**Chlorocebus sabaeus DDX28 (DEAD-box helicase 28)**

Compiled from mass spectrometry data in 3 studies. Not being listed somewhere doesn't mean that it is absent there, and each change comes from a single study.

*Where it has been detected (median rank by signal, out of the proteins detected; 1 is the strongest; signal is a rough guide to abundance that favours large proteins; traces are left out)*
  Vero E6 cells: #2600 of 5100 (2 studies, 2000 to 3200)
  Vero E6 cells (Chlorocebus sabaeus with Severe acute respiratory syndrome coronavirus 2): #2800 of 5200 (2 studies, 2400 to 3100)
  COS-7 cells: #3700 of 7900 (1 study)